## TG 16:0_38:5

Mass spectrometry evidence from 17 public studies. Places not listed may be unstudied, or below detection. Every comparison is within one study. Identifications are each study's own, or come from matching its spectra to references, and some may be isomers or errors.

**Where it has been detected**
• blood plasma (Homo sapiens) — 4 studies
• liver (Mus musculus) — 2 studies
• blood serum (Homo sapiens) — 1 study
• umbilical cord blood plasma (Homo sapiens) — 1 study
• MCF-7 cells (Homo sapiens) — 1 study
• T-47D cells (Homo sapiens) — 1 study
• feces (Homo sapiens) — 1 study
• A549 cells (Homo sapiens) — 1 study
• T3M4 cells (Homo sapiens) — 1 study
• bone marrow-derived macrophages (Mus musculus) — 1 study
• liver tumor (Mus musculus) — 1 study
• blood plasma (Mus musculus) — 1 study
• white adipose tissue (Myotis lucifugus) — 1 study
• liver (Rattus norvegicus) — 1 study

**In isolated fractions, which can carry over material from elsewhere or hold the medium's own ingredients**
• SH-SY5Y cells, endolysosomes (Homo sapiens) — 1 study

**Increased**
• long-chain triglyceride ketogenic diet vs control diet — plasma of mice bearing A375 human melanoma xenografts — 1.8x (n=11)
• LCT-MCT ketogenic diet vs control diet — plasma of mice bearing A375 human melanoma xenografts — 1.5x (n=10)
• long-chain triglyceride ketogenic diet vs control diet — plasma of mice bearing WM3000 human melanoma xenografts — 2.7x (n=12)
• LCT-MCT ketogenic diet vs control diet — plasma of mice bearing WM3000 human melanoma xenografts — 2.9x (n=12)
• acetylated LDL preload vs untreated — bone marrow-derived macrophages from male C57BL/6J mice — 17x (n=4)
• TLR3 ligand (48 h) vs untreated — bone marrow-derived macrophages from male C57BL/6J mice — 24x (n=4)
• TLR4 ligand (48 h) vs untreated — bone marrow-derived macrophages from male C57BL/6J mice — 46x (n=4)
• TLR7 ligand (48 h) vs untreated — bone marrow-derived macrophages from male C57BL/6J mice — 1.6x (n=4); this study has 4 more such comparisons
• TLR3 ligand (24 h) vs untreated — bone marrow-derived macrophages differentiated in culture from C57BL/6J mice — 4.4x (n=4)
• TLR4 ligand (24 h) vs untreated — bone marrow-derived macrophages differentiated in culture from C57BL/6J mice — 3x (n=4)
• TLR2 ligand (48 h) vs untreated — bone marrow-derived macrophages differentiated in culture from C57BL/6J mice — 1.9x (n=4)
• TLR3 ligand (48 h) vs untreated — bone marrow-derived macrophages differentiated in culture from C57BL/6J mice — 26x (n=4); this study has 3 more such comparisons
• TLR2 ligand (48 h) vs untreated, wild type — bone marrow-derived macrophages from C57BL/6J mice — 2x (n=4)
• TLR3 ligand (48 h) vs untreated, wild type — bone marrow-derived macrophages from C57BL/6J mice — 16x (n=3)
• TLR4 ligand (48 h) vs untreated, wild type — bone marrow-derived macrophages from C57BL/6J mice — 20x (n=4)
• TLR2 ligand (48 h) vs untreated, TRIF knockout — bone marrow-derived macrophages from C57BL/6J mice — 1.9x (n=4); this study has 2 more such comparisons
• TLR2 ligand (48 h) vs untreated — bone marrow-derived macrophages from C57BL/6J mice — 2.1x (n=4)
• TLR3 ligand (48 h) vs untreated — bone marrow-derived macrophages from C57BL/6J mice — 40x (n=4)
• TLR4 ligand (48 h) vs untreated — bone marrow-derived macrophages from C57BL/6J mice — 24x (n=4)
• TLR7 ligand (48 h) vs untreated — bone marrow-derived macrophages from C57BL/6J mice — 12x (n=4); this study has 2 more such comparisons
• interferon-beta vs untreated — bone marrow-derived macrophages from C57BL/6J mice, wild-type — 2.2x (n=4)
• interferon-gamma vs untreated — bone marrow-derived macrophages from C57BL/6J mice, wild-type — 2.2x (n=4)
• TLR3 ligand vs untreated — bone marrow-derived macrophages from C57BL/6J mice, wild-type — 15x (n=4)
• TLR4 ligand vs untreated — bone marrow-derived macrophages from C57BL/6J mice, wild-type — 8.2x (n=4); this study has 2 more such comparisons
• high fat diet vs control diet, both PBS injected — liver of adult male C57BL/6N mice — 9x (n=4)
• giredestrant (2 days) vs DMSO — human MCF-7 breast cancer cells — 1.5x (n=4)
• giredestrant (7 days) vs DMSO — human MCF-7 breast cancer cells — 3.3x (n=4)
• giredestrant (14 days) vs DMSO — human MCF-7 breast cancer cells — 2.5x (n=4)
• giredestrant (1 nM, 7 days) vs DMSO — human MCF-7 breast cancer cells — 3.7x (n=4)
• palbociclib (200 nM, 7 days) vs DMSO — human MCF-7 breast cancer cells — 2.4x (n=4)
• giredestrant plus palbociclib (7 days) vs DMSO — human MCF-7 breast cancer cells — 9.6x (n=4)
• giredestrant (1 nM, 7 days) vs DMSO — human T-47D breast cancer cells — 2.4x (n=4)
• palbociclib (200 nM, 7 days) vs DMSO — human T-47D breast cancer cells — 1.7x (n=4)
• giredestrant plus palbociclib (7 days) vs DMSO — human T-47D breast cancer cells — 3.1x (n=4)